Mus musculus Rpl4 Large ribosomal subunit protein uL4 [Q9D8E6] (entries 1 to 209 of 629)

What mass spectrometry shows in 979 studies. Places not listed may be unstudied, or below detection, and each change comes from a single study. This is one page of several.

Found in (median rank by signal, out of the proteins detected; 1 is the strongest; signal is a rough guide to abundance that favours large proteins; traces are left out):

  somites [#27 of 7500 (1 study)]
  anterior presomitic mesoderm [#31 of 7500 (1 study)]
  activated B cells [#34 of 7800 (2 studies, 25 to 44)]
  trachea [#15 of 1300 (1 study)]
  posterior presomitic mesoderm [#39 of 7400 (1 study)]
  N9 microglia [#38 of 6300 (1 study)]
  intestinal crypts [#30 of 3800 (2 studies, 18 to 42)]
  E0771 cells [#43 of 6000 (1 study)]
  IMG microglial cells [#52 of 7700 (2 studies, 26 to 79)]
  cytotoxic T cells [#51 of 6600 (5 studies, 47 to 80)]
  kidney medullary cells [#41 of 4200 (1 study)]
  CGR8 cells [#49 of 6000 (1 study)]
  cardiac endothelial cells [#30 of 2100 (1 study)]
  gastruloids [#46 of 5000 (1 study)]
  primary myoblasts [#47 of 5000 (2 studies, 39 to 55)]
  NSC-34 cells [#54 of 6300 (1 study)]
  retinal progenitor cells [#47 of 4700 (1 study)]
  neuroblastoma tumor [#62 of 8200 (2 studies, 45 to 79)]
  lineage-negative bone marrow cells [#44 of 4000 (1 study)]
  spinal cord stem cell cultures [#49 of 4900 (1 study)]
  Paneth cells [#48 of 4600 (1 study)]
  LM3 cells [#54 of 5800 (1 study)]
  Ba/F3 cells [#50 of 4900 (3 studies, 42 to 70)]
  embryonic stem cells [#50 of 4900 (26 studies, middle half 34 to 58)]
  Paneth cells (Mus musculus with Salmonella enterica) [#50 of 4600 (1 study)]
  J774A.1 cells (Mus musculus with Mycobacterium smegmatis) [#16 of 430 (1 study)]
  BV-2 cells [#60 of 6000 (5 studies, 20 to 78)]
  small cell lung cancer cells [#59 of 5700 (1 study)]
  CD8+ T cells [#63 of 6500 (15 studies, middle half 44 to 140)]
  pluripotent stem cells [#66 of 7000 (1 study)]
  Th17 cells [#54 of 4600 (2 studies, 47 to 60)]
  neural progenitor cells [#39 of 2400 (3 studies, 27 to 67)]
  cancer-associated fibroblasts [#62 of 5500 (1 study)]
  MEF cells [#61 of 5100 (1 study)]
  thymus [#76 of 7800 (3 studies, 59 to 130)]
  CT26 cells [#40 of 2100 (1 study)]
  T-cell blasts [#57 of 4100 (1 study)]
  bEnd.3 cells [#66 of 5300 (2 studies, 56 to 77)]
  CLU177 cells [#59 of 4100 (1 study)]
  intestinal crypt (Paneth cell-enriched) [#29 of 1000 (1 study)]
  lymph node T cells [#80 of 7000 (1 study)]
  LLC cells [#72 of 5500 (1 study)]
  bone marrow pro/pre-B cells [#63 of 4200 (1 study)]
  Pfa1 cells [#63 of 4100 (1 study)]
  mIMCD-3 cells [#71 of 5100 (2 studies, 40 to 100)]
  fibroblasts [#82 of 6400 (2 studies, 59 to 100)]
  J774A.1 cells [#58 of 3200 (2 studies, 12 to 100)]
  lymph node fibroblastic reticular cells [#54 of 2800 (1 study)]
  γδT17 cells [#81 of 6100 (1 study)]
  head [#79 of 5800 (1 study)]
  immortalized macrophages [#61 of 3400 (2 studies, 58 to 64)]
  Y1 cells [#62 of 3400 (1 study)]
  pancreas [#74 of 4800 (4 studies, 38 to 130)]
  osteoclasts [#64 of 3400 (1 study)]
  NIH-3T3 cells [#70 of 4100 (10 studies, middle half 59 to 120)]
  spermatogonia [#86 of 5900 (2 studies, 83 to 88)]
  fetal liver HSPCs [#69 of 3800 (1 study)]
  muscle satellite cells [#59 of 2700 (1 study)]
  C2C12 cells [#89 of 6100 (2 studies, 51 to 130)]
  gonadal white adipocytes [#100 of 7600 (1 study)]
  AML12 cells [#76 of 4100 (3 studies, 67 to 100)]
  Neuro-2a cells [#88 of 5200 (4 studies, 60 to 130)]
  bone marrow monocytes [#78 of 4100 (1 study)]
  lung tumor [#86 of 5000 (2 studies, 80 to 93)]
  preCFU-E bone marrow progenitors [#83 of 4400 (1 study)]
  embryonic fibroblasts [#88 of 4800 (26 studies, middle half 69 to 140)]
  MutuDC cells [#100 of 6400 (1 study)]
  blood progenitor cells [#120 of 8300 (1 study)]
  B16-F10 cells [#110 of 7400 (1 study)]
  calvarial osteoblasts [#90 of 4800 (1 study)]
  Th2 cells [#110 of 7200 (2 studies, 44 to 180)]
  pancreatic epithelial cells [#96 of 5400 (1 study)]
  lung tumor-derived cells [#56 of 1800 (1 study)]
  BMA3.1A7 cells [#100 of 5500 (1 study)]
  B16 cells [#100 of 5600 (1 study)]
  MPC3 cells [#71 of 2500 (1 study)]
  LSK hematopoietic stem and progenitor cells [#57 of 1500 (1 study)]
  colon (Mus musculus with Citrobacter rodentium) [#100 of 4700 (1 study)]
  Hoxb8-derived macrophages [#110 of 5100 (2 studies, 78 to 130)]
  embryo head [#130 of 7400 (1 study)]
  immortalized bone marrow-derived macrophages [#99 of 4400 (5 studies, 40 to 110)]
  spinal cord neural stem cells [#110 of 5400 (1 study)]
  paw skin [#130 of 6900 (2 studies, 100 to 150)]
  RAW264.7 cells (Mus musculus with Streptococcus suis) [#81 of 2800 (1 study)]
  peritoneal macrophages [#130 of 6800 (1 study)]
  lung adenocarcinoma cells [#120 of 5500 (1 study)]
  pericytes [#110 of 5000 (1 study)]
  colon epithelium (Mus musculus with Citrobacter rodentium) [#130 of 6300 (1 study)]
  EpH4 cells [#68 of 1800 (1 study)]
  submandibular gland [#100 of 3900 (1 study)]
  spermatocytes [#140 of 7000 (1 study)]
  3T3-L1 adipocytes [#88 of 3000 (1 study)]
  MIN6 cells [#120 of 5600 (2 studies, 110 to 140)]
  KP-1 cells [#99 of 3600 (1 study)]
  neocortex [#120 of 5100 (1 study)]
  induced regulatory T cells [#100 of 3800 (1 study)]
  distal colon [#130 of 6000 (1 study)]
  proximal colon [#130 of 5900 (1 study)]
  tail tendon [#81 of 2300 (1 study)]
  intestinal organoids [#110 of 4600 (3 studies, 65 to 130)]
  Pfa1 embryonic fibroblasts [#74 of 1900 (1 study)]
  RAW264.7 cells [#110 of 3800 (6 studies, 55 to 200)]
  macrophages [#130 of 5500 (2 studies, 110 to 140)]
  reticulocytes [#77 of 2000 (1 study)]
  spleen [#140 of 6100 (13 studies, middle half 100 to 190)]
  neural stem cells [#110 of 3600 (4 studies, 24 to 320)]
  small intestine [#130 of 5200 (3 studies, 110 to 210)]
  dorsal root ganglion [#160 of 7900 (3 studies, 150 to 170)]
  lens [#100 of 3100 (2 studies, 87 to 110)]
  preMegE bone marrow progenitors [#120 of 4200 (1 study)]
  activated CD4+ T cells [#120 of 4600 (2 studies, 82 to 170)]
  CD4+ T cells [#140 of 6100 (9 studies, middle half 120 to 200)]
  hematopoietic progenitor cells [#150 of 6600 (1 study)]
  spleen T cells [#110 of 3300 (1 study)]
  reprogrammed hepatocytes [#120 of 3800 (1 study)]
  mammary tumor cells [#98 of 2800 (2 studies, 55 to 140)]
  NCU10K cells [#110 of 3600 (1 study)]
  iKras PDAC cells [#140 of 5100 (1 study)]
  spleen B cells [#150 of 5900 (2 studies, 130 to 170)]
  Hepa 1-6 cells [#150 of 6100 (2 studies, 92 to 210)]
  C2C12 myoblasts [#80 of 1700 (1 study)]
  Hoxb8 progenitor cells [#130 of 4800 (1 study)]
  preosteoclasts [#140 of 5600 (1 study)]
  pancreatic cancer cells [#160 of 7100 (1 study)]
  bone marrow inflammatory monocytes [#160 of 6700 (1 study)]
  alveolar type 2 cells [#120 of 3700 (1 study)]
  pancreatic islets [#150 of 5500 (7 studies, 38 to 200)]
  natural killer cells [#130 of 4600 (2 studies, 58 to 210)]
  hippocampal neurons [#170 of 7300 (2 studies, 130 to 210)]
  tenocytes [#160 of 6200 (1 study)]
  glomerular endothelial cells [#130 of 4000 (1 study)]
  blastocyst [#140 of 4200 (5 studies, 54 to 1000)]
  liver-recruited macrophages [#140 of 4600 (1 study)]
  cortical astrocytes [#130 of 3900 (2 studies, 120 to 140)]
  embryonic cerebral cortex [#170 of 6200 (2 studies, 150 to 180)]
  bone marrow [#110 of 2600 (5 studies, 81 to 300)]
  intestinal villus [#72 of 1000 (1 study)]
  large intestine [#190 of 7300 (1 study)]
  hematopoietic stem cells [#88 of 1500 (3 studies, 70 to 170)]
  forepaw [#130 of 3500 (1 study)]
  cardiac outflow tract [#180 of 6200 (1 study)]
  cecum [#150 of 4200 (1 study)]
  T cells [#160 of 5100 (4 studies, 53 to 270)]
  stomach [#200 of 7700 (3 studies, 200 to 210)]
  TtT/GF cells [#100 of 2000 (1 study)]
  cortical projection neurons [#88 of 1400 (1 study)]
  embryo [#170 of 5400 (2 studies, 36 to 310)]
  naive CD8+ T cells [#160 of 4700 (2 studies, 70 to 260)]
  cortical neurons [#170 of 4900 (9 studies, middle half 110 to 240)]
  back skin [#140 of 3600 (1 study)]
  RIL-175 cells [#100 of 1900 (1 study)]
  marginal zone B cells [#170 of 4900 (1 study)]
  bone marrow-derived dendritic cells (Mus musculus with Murine coronavirus) [#120 of 2600 (1 study)]
  splenic marginal zone B cells [#170 of 4900 (1 study)]
  peritoneal exudate cells [#170 of 4700 (1 study)]
  cortical neurons (Mus musculus with West Nile virus) [#170 of 4800 (1 study)]
  prostate [#150 of 3100 (2 studies, 82 to 210)]
  Hoxb8-FL cells [#140 of 2600 (1 study)]
  C2C12 myotubes [#160 of 3700 (4 studies, 84 to 270)]
  pulmonary artery smooth muscle cells [#130 of 2200 (1 study)]
  intestinal epithelial cells [#230 of 7300 (1 study)]
  mesangial cells [#160 of 3500 (1 study)]
  splenic CD4+ T cells [#120 of 1700 (1 study)]
  nucleus pulposus [#180 of 4300 (1 study)]
  GT1-7 cells [#170 of 3700 (1 study)]
  cortical thymic epithelial cells [#150 of 2900 (1 study)]
  pancreatic cancer organoids [#200 of 5100 (1 study)]
  hepatocellular carcinoma tumor [#95 of 1100 (1 study)]
  splenic red pulp macrophages [#230 of 6400 (1 study)]
  alveolar macrophages [#180 of 4000 (1 study)]
  kidney cortex [#130 of 1800 (1 study)]
  colon epithelial cells [#210 of 4700 (5 studies, 62 to 240)]
  sublingual gland [#190 of 3900 (1 study)]
  cultured microglia [#260 of 7000 (1 study)]
  PMJ2-R cells [#60 of 370 (1 study)]
  colon [#180 of 3300 (12 studies, middle half 140 to 260)]
  ML-1 cells [#260 of 7000 (1 study)]
  spinal cord macrophages [#290 of 8400 (1 study)]
  kidney abscess (Mus musculus with Staphylococcus aureus) [#140 of 2100 (1 study)]
  colon crypt stem cells [#130 of 1600 (1 study)]
  naive CD4+ T cells [#190 of 3500 (4 studies, 94 to 240)]
  mast cells [#260 of 6600 (1 study)]
  pre-B cells [#180 of 3000 (2 studies, 53 to 310)]
  gastric epithelial cells [#220 of 4400 (1 study)]
  liver endothelial cells [#210 of 4100 (1 study)]
  ileum [#130 of 1600 (3 studies, 94 to 140)]
  colonic mucus [#130 of 1500 (1 study)]
  activated splenocytes [#240 of 5000 (1 study)]
  bone marrow-derived macrophages (Mus musculus with Mycobacterium avium) [#160 of 2100 (1 study)]
  intestinal juice [#66 of 360 (1 study)]
  AML cells [#260 of 5600 (1 study)]
  kidney (Mus musculus with Mouse kidney parvovirus) [#160 of 2100 (1 study)]
  bone marrow-derived dendritic cells [#190 of 2900 (2 studies, 170 to 210)]
  abscess interface (Mus musculus with Staphylococcus aureus) [#170 of 2200 (1 study)]
  colon absorptive progenitor cells [#140 of 1600 (1 study)]
  glomeruli [#360 of 9700 (1 study)]
  primary neurons [#260 of 5000 (2 studies, 230 to 280)]
  round spermatids [#290 of 6100 (2 studies, 180 to 390)]
  bone marrow-derived macrophages [#220 of 3600 (13 studies, middle half 190 to 260)]
  leukemia stem cells [#290 of 6100 (2 studies, 140 to 440)]
  cortical GFP-negative cells [#240 of 3900 (2 studies, 210 to 260)]
  jejunum [#260 of 4500 (4 studies, 68 to 440)]
  muscle stem cells [#300 of 5900 (2 studies, 36 to 560)]
  primary hepatocytes [#270 of 4900 (2 studies, 140 to 410)]
  lung fibroblasts [#330 of 7100 (1 study)]
  type II pneumocytes [#160 of 1600 (1 study)]
  small intestine epithelium [#260 of 4200 (2 studies, 190 to 320)]
  lens fiber cells [#190 of 2300 (1 study)]
  inhibitory forebrain neurons [#250 of 3800 (1 study)]